# Switching from high-fat to low-fat diet: lipid changes in mouse dorsal root ganglia at 24 weeks

Male C57BL/6 mice ate a 60% fat diet from 5 weeks of age. At 16 weeks one group was switched to a 10% fat diet while the other stayed on high fat, and dorsal root ganglia were collected from both at 24 weeks. Dietary reversal is being studied as a way to reverse obesity-related neuropathy. Lipids were measured by positive-ion LC-MS.

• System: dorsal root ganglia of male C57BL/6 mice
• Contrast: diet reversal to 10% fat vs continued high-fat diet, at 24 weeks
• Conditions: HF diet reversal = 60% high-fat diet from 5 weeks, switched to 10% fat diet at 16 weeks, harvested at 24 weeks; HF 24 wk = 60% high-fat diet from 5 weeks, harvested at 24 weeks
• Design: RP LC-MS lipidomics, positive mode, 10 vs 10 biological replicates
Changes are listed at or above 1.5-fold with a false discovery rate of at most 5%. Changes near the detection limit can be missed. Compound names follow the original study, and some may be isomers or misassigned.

Of 388 compounds compared, 13 were higher and 87 lower in “HF diet reversal” than in “HF 24 wk”.

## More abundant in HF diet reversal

| name | fold | consistent replicates | q |
| --- | --- | --- | --- |
| DG 44:1 | 2.1-fold | 10/10 | 0.0007 |
| PC 40:9 | 2.1-fold | 10/10 | 0.03 |
| CE 22:5 | 1.9-fold | 10/10 | 0.03 |
| LPC 22:6 | 1.6-fold | 9/10 | 0.02 |
| DG 37:1 | 1.6-fold | 10/10 | 0.006 |
| DG 40:1 | 1.6-fold | 9/10 | 0.02 |
| LPC 18:1 | 1.6-fold | 10/10 | 0.002 |
| LPC 22:1 | 1.6-fold | 10/10 | 0.03 |
| DG 36:1 | 1.5-fold | 10/10 | 0.001 |
| PE P-38:1 | 1.5-fold | 10/10 | 0.009 |
| LPC 25:0 | 1.5-fold | 10/10 | 0.006 |
| DG 38:1 | 1.5-fold | 9/10 | 0.02 |
| DG 38:3 | 1.5-fold | 10/10 | 0.0006 |

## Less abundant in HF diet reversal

| metabolite | fold | consistent replicates | q |
| --- | --- | --- | --- |
| DG 35:3 | 6.4-fold | 10/10 | 0.0002 |
| TG 62:14 | 6.3-fold | 10/10 | 0.0005 |
| TG 53:1 | 5-fold | 10/10 | 0.003 |
| TG 58:10 | 4.9-fold | 10/10 | 4e-05 |
| TG 58:11 | 4.6-fold | 10/10 | 0.0001 |
| TG 60:14 | 4.2-fold | 10/10 | 0.002 |
| TG 54:8 | 4.2-fold | 10/10 | 0.0002 |
| TG 54:7 | 4.1-fold | 10/10 | 0.0002 |
| TG 51:5 | 3.9-fold | 10/10 | 0.0001 |
| TG 56:8 | 3.9-fold | 10/10 | 0.0002 |
| TG 52:6 | 3.8-fold | 10/10 | 6e-05 |
| TG 54:6 | 3.8-fold | 10/10 | 5e-05 |
| TG 50:5 | 3.8-fold | 10/10 | 0.0002 |
| TG 54:1 | 3.7-fold | 10/10 | 0.0002 |
| TG 58:9 | 3.6-fold | 10/10 | 0.0002 |
| TG 52:5 | 3.6-fold | 10/10 | 0.0002 |
| TG 56:9 | 3.4-fold | 10/10 | 0.0002 |
| TG 48:0 | 3.4-fold | 10/10 | 5e-05 |
| TG 53:2 | 3.3-fold | 10/10 | 5e-05 |
| TG 53:4 | 3.3-fold | 10/10 | 0.0002 |
| TG 52:7 | 3.3-fold | 10/10 | 0.0002 |
| TG 56:10 | 3.3-fold | 9/10 | 0.004 |
| TG 50:4 | 3.2-fold | 10/10 | 0.0009 |
| TG 56:6 | 3.1-fold | 10/10 | 6e-05 |
| TG 51:1 | 3.1-fold | 10/10 | 0.0003 |
| TG 52:0 | 3.1-fold | 10/10 | 5e-05 |
| TG 54:5 | 3.1-fold | 10/10 | 0.0002 |
| TG 53:5 | 3-fold | 10/10 | 0.0002 |
| TG 51:4 | 3-fold | 10/10 | 0.0005 |
| TG 56:7 | 2.9-fold | 10/10 | 0.0002 |
| TG 53:3 | 2.9-fold | 10/10 | 0.003 |
| LPC 18:3 | 2.8-fold | 10/10 | 4e-05 |
| TG 53:0 | 2.8-fold | 10/10 | 0.0006 |
| PC 37:4 or PE 40:4 | 2.8-fold | 10/10 | 5e-05 |
| TG 54:2 | 2.8-fold | 10/10 | 0.0002 |
| TG 44:2 | 2.7-fold | 10/10 | 0.0003 |
| TG 51:3 | 2.7-fold | 10/10 | 0.0002 |
| TG 56:5 | 2.6-fold | 10/10 | 0.0005 |
| TG 55:3 | 2.6-fold | 10/10 | 0.002 |
| TG 58:7 | 2.6-fold | 9/10 | 0.003 |
| TG 52:4 | 2.5-fold | 10/10 | 0.0002 |
| DG 36:4 | 2.5-fold | 10/10 | 0.0002 |
| DG 38:6 | 2.5-fold | 10/10 | 0.0002 |
| TG 55:2 | 2.5-fold | 10/10 | 0.0003 |
| TG 54:4 | 2.5-fold | 10/10 | 0.0004 |
| TG 50:3 | 2.5-fold | 10/10 | 0.002 |
| TG 56:2 | 2.4-fold | 10/10 | 5e-05 |
| DG 32:1 | 2.4-fold | 10/10 | 0.001 |
| TG 58:8 | 2.4-fold | 10/10 | 0.0004 |
| TG 52:1 | 2.4-fold | 10/10 | 0.0001 |
| TG 58:5 | 2.4-fold | 9/10 | 0.004 |
| TG 52:3 | 2.3-fold | 10/10 | 0.0003 |
| TG 55:6 | 2.3-fold | 10/10 | 0.01 |
| TG 49:3 | 2.3-fold | 10/10 | 0.002 |
| DG 40:8 | 2.3-fold | 9/10 | 0.01 |
| PC 42:3 | 2.3-fold | 9/10 | 0.02 |
| DG 36:5 | 2.3-fold | 10/10 | 0.002 |
| TG 60:11 | 2.2-fold | 9/10 | 0.003 |
| TG 48:3 | 2.2-fold | 10/10 | 0.006 |
| TG 55:1 | 2.2-fold | 9/10 | 0.03 |
| LPE 20:3 | 2.2-fold | 10/10 | 0.002 |
| TG 56:4 | 2.2-fold | 10/10 | 0.0004 |
| TG 51:2 | 2.2-fold | 10/10 | 0.0004 |
| TG 58:4 | 2.2-fold | 10/10 | 0.0004 |
| DG 34:4 | 2.2-fold | 8/10 | 0.02 |
| TG 58:3 | 2.1-fold | 9/10 | 0.002 |
| TG 58:6 | 2.1-fold | 10/10 | 0.0003 |
| SM 41:2 | 2.1-fold | 10/10 | 0.0002 |
| SM 31:1 | 2.1-fold | 9/10 | 0.009 |
| TG 56:3 | 2.1-fold | 10/10 | 0.0005 |
| TG 56:1 | 2.1-fold | 10/10 | 0.002 |
| TG 46:3 | 2.1-fold | 9/10 | 0.004 |
| SM 39:0 | 2-fold | 10/10 | 0.002 |
| DG 36:3 | 2-fold | 10/10 | 0.002 |
| TG 54:3 | 1.9-fold | 10/10 | 0.002 |
| TG 58:2 | 1.9-fold | 8/10 | 0.02 |
| TG 46:2 | 1.9-fold | 9/10 | 0.009 |
| TG 50:2 | 1.9-fold | 9/10 | 0.001 |
| TG 50:1 | 1.9-fold | 10/10 | 0.0003 |
| PC 42:7 | 1.8-fold | 10/10 | 0.002 |
| TG 48:2 | 1.7-fold | 8/10 | 0.01 |
| TG 60:10 | 1.7-fold | 10/10 | 0.02 |
| TG 49:2 | 1.7-fold | 8/10 | 0.008 |
| PE 21:1 | 1.7-fold | 10/10 | 0.009 |
| TG 50:0 | 1.7-fold | 10/10 | 0.002 |
| TG 44:1 | 1.6-fold | 8/10 | 0.02 |
| DG 34:2 | 1.6-fold | 10/10 | 0.005 |

After the switch, triglycerides and DG 35:3 fall sharply (DG 35:3 6.4-fold, TG 62:14 6.3-fold). A few diacylglycerols, lysophosphatidylcholines and CE 22:5 are modestly higher.